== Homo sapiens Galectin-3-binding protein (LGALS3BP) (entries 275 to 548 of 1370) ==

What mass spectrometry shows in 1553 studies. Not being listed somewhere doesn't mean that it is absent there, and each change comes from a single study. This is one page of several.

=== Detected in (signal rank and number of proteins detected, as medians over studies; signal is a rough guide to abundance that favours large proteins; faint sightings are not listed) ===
- GAMG cells: #1100 of 7000 (2 studies, 520 to 1600)
- visceral adipose tissue: #610 of 2300 (3 studies, 600 to 760)
- SCC61 cells: #740 of 3300 (1 study)
- MKN45 cells: #640 of 2400 (1 study)
- intestine: #630 of 2400 (2 studies, 380 to 880)
- MCF7 and T47D cells: #1100 of 7400 (1 study)
- keratinocytes: #880 of 4600 (2 studies, 690 to 1100)
- midbrain organoids: #860 of 4400 (2 studies, 830 to 900)
- giant cell tumor of bone cells: #1100 of 7000 (1 study)
- blastocyst: #1000 of 5800 (1 study)
- glioblastoma cells: #800 of 3600 (7 studies, 500 to 2500)
- astrocytes: #920 of 4800 (2 studies, 650 to 1200)
- CCRF-CEM cells: #810 of 3600 (1 study)
- kidney: #740 of 3100 (8 studies, middle half 590 to 1200)
- T-REx-293 cells: #1100 of 7100 (2 studies, 830 to 1400)
- HEL cells: #1000 of 5500 (1 study)
- lymph node: #600 of 2000 (1 study)
- CHLA-266 cells: #700 of 2700 (1 study)
- right atrium: #970 of 5200 (2 studies, 830 to 1100)
- CFPAC-1 cells: #630 of 2200 (2 studies, 440 to 820)
- SCC-25 cells: #770 of 3300 (1 study)
- UPMM3 cells: #770 of 3200 (1 study)
- honeycomb cyst airway: #810 of 3500 (1 study)
- MelJuSo cells: #970 of 5000 (2 studies, 380 to 1600)
- transplanted colon organoids: #930 of 4700 (1 study)
- MOLT-16 cells: #790 of 3400 (1 study)
- esophagus: #720 of 2800 (6 studies, 360 to 1100)
- kidney tubulointerstitium: #1100 of 6800 (1 study)
- medulloblastoma tumor: #1200 of 8300 (1 study)
- motor cortex: #760 of 3000 (1 study)
- luminal progenitor cells: #1000 of 5800 (1 study)
- bronchial epithelial cells (Homo sapiens with Severe acute respiratory syndrome-related coronavirus): #1000 of 5400 (1 study)
- SNU-C5 cells: #1200 of 8000 (1 study)
- frontal lobe: #750 of 3000 (1 study)
- differentiated neurons: #780 of 3200 (1 study)
- HMC3 cells: #1200 of 8100 (2 studies, 840 to 1600)
- BEAS-2B cells: #690 of 2500 (3 studies, 140 to 1200)
- intracranial artery: #280 of 420 (1 study)
- kidney tubular epithelial cells: #1300 of 9200 (1 study)
- pelvis: #1000 of 5400 (1 study)
- testis: #870 of 3900 (2 studies, 430 to 1300)
- medulloblastoma: #1200 of 7700 (2 studies)
- DAOY cells: #1100 of 5900 (2 studies, 720 to 1400)
- NCI-H660 cells: #1400 of 9500 (1 study)
- SNU-C5 cells (Homo sapiens with Escherichia coli): #1300 of 9100 (1 study)
- Flp-In 293 cells: #1200 of 7700 (1 study)
- NUGC-4 cells: #680 of 2300 (1 study)
- BLM cells: #1300 of 7700 (1 study)
- kidney cortex: #980 of 4600 (2 studies, 610 to 1300)
- peripheral blood leukocytes: #920 of 4100 (1 study)
- PeTa cells: #880 of 3700 (1 study)
- epidermal keratinocytes: #790 of 2900 (3 studies, 740 to 2000)
- epithelium overlying fibroblastic foci: #740 of 2500 (1 study)
- proximal tubular epithelial cells: #1200 of 6400 (1 study)
- SNU-423 cells: #1200 of 6600 (1 study)
- ascending colon: #700 of 2300 (1 study)
- esophageal epithelium: #740 of 2500 (1 study)
- vertebra: #1100 of 5700 (1 study)
- iPSC-derived midbrain dopaminergic neurons: #1200 of 6800 (2 studies, 340 to 2100)
- left atrial appendage: #700 of 2200 (1 study)
- HCCLM3 cells: #1100 of 5800 (1 study)
- tumor pericytes: #1100 of 5600 (1 study)
- OECM-1 cells: #1200 of 6700 (1 study)
- NCI-H1975 cells: #1100 of 5500 (2 studies, 820 to 1400)
- NCI-H2030 cells: #1100 of 5000 (1 study)
- SK-N-SH cells (Homo sapiens with Japanese encephalitis virus): #860 of 3200 (1 study)
- GSC456 glioblastoma stem cells: #1300 of 7000 (1 study)
- cerebellar cortex: #430 of 790 (1 study)
- stratum corneum: #910 of 3500 (1 study)
- pancreatic cancer cells: #1200 of 6300 (3 studies, 760 to 2200)
- SK-MEL-147 cells: #1400 of 8000 (1 study)
- QBI-293 cells: #1300 of 7000 (1 study)
- HAP1 cells: #1300 of 7000 (12 studies, middle half 1100 to 2000)
- temporal artery: #1000 of 4200 (1 study)
- HSB-2 cells: #900 of 3300 (1 study)
- LNCaP AI cells: #1300 of 6700 (1 study)
- urothelial tumoroids: #970 of 3800 (1 study)
- sonicate fluid: #680 of 1900 (2 studies, 330 to 1000)
- H1975 cells: #870 of 3000 (1 study)
- A375R cells: #1200 of 5600 (1 study)
- LM3 cells: #1200 of 5300 (1 study)
- germinal vesicle oocytes: #1200 of 6000 (1 study)
- HCC1937 cells: #1000 of 4100 (1 study)
- bronchial epithelial cells: #970 of 3700 (3 studies, 700 to 1000)
- bladder cancer cell lines: #1100 of 4900 (1 study)
- proximal colon: #630 of 1600 (1 study)
- SK-MEL-2 cells: #1300 of 6600 (1 study)
- MDA-MB-231 cells: #1000 of 4100 (37 studies, middle half 730 to 1400)
- white matter: #830 of 2600 (5 studies, 600 to 2000)
- cardiac microtissue: #940 of 3300 (1 study)
- valve interstitial cells: #1400 of 7600 (1 study)
- IGROV1 cells: #1200 of 5200 (1 study)
- RT-112 cells: #830 of 2600 (2 studies, 520 to 1100)
- WaGa cells (Homo sapiens with Merkel cell polyomavirus): #1100 of 4200 (1 study)
- cerebral cortex: #1200 of 5600 (3 studies, 380 to 2200)
- sperm: #960 of 3300 (8 studies, middle half 450 to 1300)
- bone marrow-derived mesenchymal stromal cells: #420 of 650 (1 study)
- distal colon: #660 of 1600 (1 study)
- NB1 cells: #1500 of 8300 (2 studies, 1500 to 1600)
- spinal cord: #480 of 820 (1 study)
- skin: #940 of 3200 (10 studies, middle half 560 to 1000)
- MRC-5 cells: #1300 of 5900 (1 study)
- OCI-AML3 cells: #1100 of 4300 (1 study)
- gingival crevicular fluid: #500 of 880 (1 study)
- bronchial epithelial cells (Homo sapiens with Severe acute respiratory syndrome coronavirus 2): #1200 of 5400 (1 study)
- iPSC-derived cardiomyocyte differentiation culture: #1100 of 4400 (1 study)
- terminal ileum: #660 of 1500 (1 study)
- skin organoid epidermis: #1400 of 7100 (1 study)
- SF188 cells: #900 of 2800 (1 study)
- A549-ACE2 cells (Homo sapiens with Severe acute respiratory syndrome-related coronavirus): #1200 of 4800 (1 study)
- kidney tubules: #1200 of 5000 (1 study)
- dermis: #870 of 2500 (2 studies, 730 to 1000)
- HCT116 cells: #1300 of 5300 (33 studies, middle half 980 to 1500)
- AML blasts: #1300 of 5800 (2 studies, 1200 to 1500)
- pleura: #1300 of 5500 (1 study)
- 92-1 cells: #960 of 2900 (1 study)
- H1944 cells: #910 of 2700 (1 study)
- ACHN cells: #1000 of 3400 (1 study)
- SaOS-2 cells: #1300 of 5400 (2 studies, 250 to 2400)
- lentoid bodies: #1700 of 8700 (1 study)
- HEK293 cells: #1400 of 5900 (43 studies, middle half 640 to 2000)
- C-28/I2 cells: #1100 of 3800 (1 study)
- SEM cells: #1600 of 8100 (1 study)
- colorectal adenoma: #1300 of 5200 (2 studies)
- AGS cells: #1300 of 5300 (3 studies, 1300 to 1900)
- HEK293 Flp-In cells: #1700 of 8400 (1 study)
- dental pulp: #540 of 870 (1 study)
- DLD-1 cells: #1200 of 4200 (8 studies, middle half 1000 to 1600)
- HPDE cells: #920 of 2500 (1 study)
- SK-N-SH cells (Homo sapiens with West Nile virus): #1000 of 3200 (1 study)
- PNT1A cells: #1300 of 5300 (1 study)
- gastric tumor stroma: #720 of 1500 (1 study)
- liver: #1300 of 4700 (21 studies, middle half 1000 to 1500)
- Hs 766T cells: #900 of 2400 (2 studies, 720 to 1100)
- HGEK-16 gingival keratinocytes (Homo sapiens with Aggregatibacter aphrophilus): #1100 of 3300 (1 study)
- A431/CCKBR cells: #1100 of 3500 (1 study)
- HGEK-16 gingival keratinocytes (Homo sapiens with Aggregatibacter aphrophilus with Aggregatibacter actinomycetemcomitans): #1100 of 3300 (1 study)
- brown adipocytes: #1000 of 3100 (1 study)
- liver spheroids: #1400 of 5900 (1 study)
- urothelial tumor cells: #1100 of 3700 (1 study)
- RS4;11 cells: #1400 of 5800 (1 study)
- brainstem organoids: #1000 of 3000 (1 study)
- mature scar: #710 of 1400 (1 study)
- iPSC-derived dopaminergic neurons: #1800 of 8800 (1 study)
- meninges: #990 of 2800 (2 studies, 660 to 1300)
- limbal epithelial stem cells: #1200 of 4100 (1 study)
- bone marrow stromal stem cells: #1200 of 3700 (1 study)
- coronary artery smooth muscle cells: #1100 of 3600 (2 studies, 980 to 1300)
- synovial membrane: #1600 of 7000 (1 study)
- brain: #1300 of 4500 (4 studies, 1100 to 1700)
- stem cell-derived cerebral organoids: #1400 of 5600 (1 study)
- CuFi-5 cells: #1200 of 3700 (1 study)
- medulla oblongata: #1000 of 2900 (1 study)
- subcutaneous adipose tissue: #1100 of 3100 (4 studies, 610 to 1800)
- Huh7 xenograft tumor (Homo sapiens with Mus musculus): #1300 of 4400 (1 study)
- appendix: #870 of 2000 (1 study)
- cortical organoids: #1400 of 4900 (4 studies, 680 to 2300)
- glioma stem cells: #1600 of 7000 (3 studies, 1500 to 1900)
- 293T cells (Homo sapiens with Severe acute respiratory syndrome coronavirus 2): #1700 of 7600 (1 study)
- 293T cells: #1700 of 7600 (1 study)
- primary hepatocytes: #1400 of 5400 (2 studies, 1200 to 1600)
- Caki-2 cells: #1100 of 3300 (1 study)
- QH cells: #1200 of 3500 (1 study)
- duodenum: #720 of 1300 (2 studies, 680 to 760)
- T24 cells: #1500 of 5700 (3 studies, 710 to 1800)
- occipital artery: #1300 of 4200 (1 study)
- peripheral blood leukemia cells: #1500 of 5600 (3 studies, 1300 to 1600)
- MEL202 R625G-DEG cells: #1800 of 7900 (1 study)
- monocyte-derived macrophages: #1500 of 5700 (5 studies, 1400 to 3700)
- neuroepithelial stem cells: #1100 of 3200 (1 study)
- A375 cells: #1500 of 5900 (14 studies, middle half 1300 to 1700)
- lung airway cells: #770 of 1500 (1 study)
- mammary gland: #620 of 950 (1 study)
- dentate gyrus: #1400 of 4900 (1 study)
- iPSC-derived macrophages: #1500 of 5300 (3 studies, 900 to 2500)
- pancreas: #1600 of 6200 (3 studies, 520 to 2100)
- patient-derived glioblastoma cells: #1300 of 4100 (1 study)
- SUM159PT cells: #1500 of 5600 (5 studies, 860 to 2900)
- SK-N-BE(2) cells: #1600 of 6600 (2 studies, 1600 to 1700)
- ovary: #1200 of 3600 (2 studies, 1000 to 1400)
- Caco-2 cells (Homo sapiens with Severe acute respiratory syndrome coronavirus 2): #1500 of 5200 (3 studies, 980 to 2100)
- SW480 cells: #1600 of 6500 (9 studies, middle half 1000 to 1900)
- 2-cell embryo: #1600 of 6100 (1 study)
- adrenal medulla: #1000 of 2400 (1 study)
- telencephalic organoids: #1600 of 5900 (1 study)
- P12-ICHIKAWA cells: #1200 of 3300 (1 study)
- RCC4 cells: #1600 of 6300 (1 study)
- anterior lens capsule: #1500 of 5500 (1 study)
- HBEC3-KT cells: #1400 of 4600 (1 study)
- HGEK-16 gingival keratinocytes (Homo sapiens with Aggregatibacter actinomycetemcomitans): #1200 of 3300 (1 study)
- LX-2 cells: #1800 of 7300 (2 studies)
- CD8+ T cell clones: #1100 of 2800 (1 study)
- MCF-7 cells: #1500 of 5000 (25 studies, middle half 1000 to 2200)
- intracellular in epithelial cells (Pseudomonas aeruginosa with Homo sapiens): #1300 of 4200 (1 study)
- trophectoderm stem cells: #1100 of 3000 (1 study)
- JSQ-3 cells: #1200 of 3300 (1 study)
- LGG275 astrocytoma cells: #1500 of 5300 (1 study)
- A673 cells: #1600 of 5900 (2 studies)
- adipocytes: #1300 of 3700 (2 studies, 1200 to 1400)
- placenta: #840 of 1600 (3 studies, 490 to 880)
- AML cells: #1600 of 6000 (3 studies, 690 to 3500)
- SKOV3-IP1 cells: #1700 of 6300 (1 study)
- Expi293F cells: #1200 of 3400 (1 study)
- outer annulus fibrosus: #830 of 1500 (1 study)
- small airway: #1100 of 2600 (1 study)
- cardiac organoids: #1600 of 5200 (2 studies, 1500 to 1600)
- HGEK-16 gingival keratinocytes: #1200 of 3100 (1 study)
- N/TERT keratinocytes: #1500 of 4700 (1 study)
- colon cancer cells: #1700 of 6100 (1 study)
- induced neurons: #1700 of 5900 (5 studies, 1500 to 2400)
- 2102Ep cells: #1200 of 3200 (1 study)
- exocrine pancreas: #1700 of 5800 (2 studies, 1000 to 2300)
- prostate tumor orthograft (Homo sapiens with Mus musculus): #1100 of 2700 (1 study)
- gingiva: #830 of 1400 (1 study)
- SK-N-BE(2)-C cells: #1500 of 4700 (1 study)
- MRC-5 cells (Homo sapiens with Simian adenovirus Y25 with Severe acute respiratory syndrome coronavirus 2): #1700 of 5900 (1 study)
- brain organoids (Homo sapiens with Oropouche virus): #1600 of 5200 (1 study)
- induced regulatory T cells: #1300 of 3500 (1 study)
- MCF10A cells: #1700 of 5600 (9 studies, middle half 1600 to 2000)
- macrophages: #1300 of 3600 (2 studies, 670 to 2000)
- leukemic stem/progenitor cells: #2000 of 7800 (1 study)
- iPSC-derived myoblasts: #1700 of 5700 (1 study)
- occipital cortex: #1400 of 3800 (1 study)
- intrahepatic cholangiocarcinoma cell lines: #1200 of 2700 (1 study)
- cultured breast cell line: #1900 of 6900 (1 study)
- seminal vesicle: #980 of 1800 (1 study)
- iris: #1200 of 2800 (1 study)
- tumor interstitial fluid: #1100 of 2200 (1 study)
- SiHa cells (Homo sapiens with Human papillomavirus type 16): #1400 of 3900 (1 study)
- skull bone marrow: #1500 of 4300 (1 study)
- MIA PaCa-2 cells: #1900 of 6800 (5 studies, 1100 to 6000)
- platelets: #1400 of 3500 (4 studies, 990 to 2100)
- iPSC-derived neural cells: #2100 of 8300 (1 study)
- skeletal muscle: #1500 of 4200 (3 studies, 1100 to 2600)
- prefrontal cortex: #1700 of 5100 (2 studies, 790 to 2600)
- Caco-2 cells: #1700 of 5200 (5 studies, 1300 to 2100)
- peripheral blood AML blasts: #1800 of 5500 (1 study)
- iPSC-derived cardiomyocytes: #1900 of 6300 (4 studies, 1400 to 2700)
- UMRC-2 cells: #1200 of 2400 (1 study)
- colon submucosa/wall: #1300 of 3000 (1 study)
- iPS cells: #1400 of 3400 (5 studies, 1100 to 3400)
- HaCaT cells: #1300 of 3000 (8 studies, middle half 1100 to 1700)
- T47D cells: #1600 of 4300 (8 studies, middle half 1200 to 1900)
- iPSC-derived neurons: #2000 of 6800 (4 studies, 1400 to 2900)
- glioblastoma stem cells: #1300 of 2900 (2 studies, 850 to 1800)
- IMR-90 cells: #2100 of 7500 (1 study)
- SK-N-SH cells (Homo sapiens with Severe acute respiratory syndrome coronavirus 2): #1600 of 4600 (1 study)
- parietal cortex: #1500 of 3700 (1 study)
- TIG-3 cells: #2000 of 6700 (1 study)
- epidermis: #1100 of 2100 (2 studies)
- anus: #1200 of 2600 (1 study)
- H1792 cells: #1300 of 2900 (1 study)
- NCH82 cells: #1200 of 2600 (1 study)
- RD cells: #2100 of 7700 (2 studies, 1900 to 2300)
- frontal cortex: #1600 of 4100 (3 studies, 1500 to 1900)
- WI-38 cells: #1200 of 2500 (1 study)
- temporal cortex: #1700 of 4800 (2 studies, 1400 to 2000)
- bone marrow mesenchymal stromal cells: #1700 of 4800 (2 studies, 940 to 2500)
- SH-SY5Y cells: #2100 of 7500 (13 studies, middle half 1900 to 2600)
- cancer-associated fibroblasts: #2000 of 6700 (2 studies, 770 to 3300)
- placenta barrier model: #2100 of 7000 (1 study)
- Caki-1 cells: #1300 of 2800 (2 studies, 1100 to 1500)
- breast cell lines: #1200 of 2300 (1 study)
- tonsil: #1500 of 3600 (2 studies, 930 to 2100)
- hepatocytes: #1500 of 3500 (7 studies, 1300 to 1700)
- HEK293T cells: #2100 of 7100 (16 studies, middle half 1500 to 4000)
- skeletal muscle fibers: #1200 of 2100 (2 studies, 1100 to 1200)
- A549 cells: #2100 of 6700 (22 studies, middle half 1400 to 3400)
- LPS141 cells: #2000 of 6600 (1 study)
- AC16 cells: #2000 of 6500 (2 studies, 1900 to 2100)
- WM-266-4 cells: #1200 of 2500 (1 study)
- 786-O cells: #1100 of 1900 (2 studies)
- jejunal enterocytes: #2000 of 6200 (1 study)
- SCaBER cells: #1900 of 5400 (1 study)